**Cricetulus griseus I79_004546 – BolA-like protein 1**

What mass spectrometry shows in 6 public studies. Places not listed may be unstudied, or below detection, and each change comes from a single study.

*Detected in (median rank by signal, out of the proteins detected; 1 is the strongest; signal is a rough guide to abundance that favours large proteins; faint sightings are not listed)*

CHO cells: rank 700 of 1100 (1 study)
CHO-K1 cells: rank 1700 of 4400 (3 studies, 1400 to 1800)
CHO-K1GS cells: rank 1900 of 4700 (1 study)

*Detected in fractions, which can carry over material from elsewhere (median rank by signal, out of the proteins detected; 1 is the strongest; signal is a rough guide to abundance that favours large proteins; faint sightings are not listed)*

CHO cells, subcellular fractions pooled: rank 1000 of 4600 (1 study)

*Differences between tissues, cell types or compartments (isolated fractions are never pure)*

small extracellular vesicles vs soluble host cell protein, late death phase, in Cricetulus griseus CHO-K1 cells: quantified only in HCP late death (n=2)